TG 22:6_40:4

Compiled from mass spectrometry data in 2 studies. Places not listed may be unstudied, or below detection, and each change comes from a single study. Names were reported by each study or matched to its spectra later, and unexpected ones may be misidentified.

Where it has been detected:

liver (Mus musculus)	1 study
liver tumor (Mus musculus)	1 study

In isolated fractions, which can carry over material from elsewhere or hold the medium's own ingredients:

SH-SY5Y cells, endolysosomes (Homo sapiens)	1 study

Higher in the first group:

liver of adult male C57BL/6N mice; high fat diet vs control diet, both PBS injected: 11-fold (n=4)
hepatocellular carcinoma tumor tissue of adult male C57BL/6N mice vs liver of adult male C57BL/6N mice; tumor vs adjacent liver, high fat diet with diethylnitrosamine: 4.7-fold (n=4)